**Rootletin (LOC108717099), Xenopus laevis**

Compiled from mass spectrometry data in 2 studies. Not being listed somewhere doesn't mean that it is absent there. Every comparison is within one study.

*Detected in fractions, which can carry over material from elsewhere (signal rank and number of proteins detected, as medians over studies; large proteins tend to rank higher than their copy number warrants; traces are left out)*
egg extract, chromatin [#200 of 1200 (1 study)]

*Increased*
Xenopus laevis A6-MCI kidney epithelial cells (inducible Multicilin); dexamethasone (16 h) vs not induced: quantified only in 16 h (n=3)
Xenopus laevis A6-MCI kidney epithelial cells (inducible Multicilin); dexamethasone (24 h) vs not induced: quantified only in 24 h (n=3)
Xenopus laevis A6-MCI kidney epithelial cells (inducible Multicilin); dexamethasone (48 h) vs not induced: quantified only in 48 h (n=3)
Xenopus laevis A6-MCI kidney epithelial cells (inducible Multicilin); dexamethasone (72 h) vs not induced: quantified only in 72 h (n=3)